Danio rerio g3bp1 (Ras GTPase-activating protein-binding protein 1 isoform X1)

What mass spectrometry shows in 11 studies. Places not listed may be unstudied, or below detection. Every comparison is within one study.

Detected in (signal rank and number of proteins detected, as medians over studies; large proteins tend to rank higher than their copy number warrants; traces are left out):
* PAC2 cells | #570 of 6400 (1 study)
* embryo | #570 of 4600 (2 studies, 380 to 760)
* ventricle | #820 of 5000 (1 study)
* atrium | #860 of 5300 (1 study)
* endothelial cells | #620 of 2000 (1 study)
* larval trunk | #1200 of 5700 (1 study)
* eye | #940 of 2700 (1 study)
* larva | #1200 of 3700 (2 studies, 790 to 1700)
* liver | #2200 of 5200 (1 study)
* sperm | #2500 of 4700 (1 study)

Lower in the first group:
* day 14 (stationary phase) vs day 8 (exponential phase) [zebrafish PAC2 embryonic cell line cultured cells]: 1.8-fold (n=4)
* day 28 (late stationary phase) vs day 4 (early exponential phase) [zebrafish PAC2 embryonic cell line cultured cells]: 2.3-fold (n=3)
* day 18 (early stationary phase) vs day 7 (mid-exponential phase) [zebrafish PAC2 embryonic cell line cultured cells]: 1.9-fold (n=3)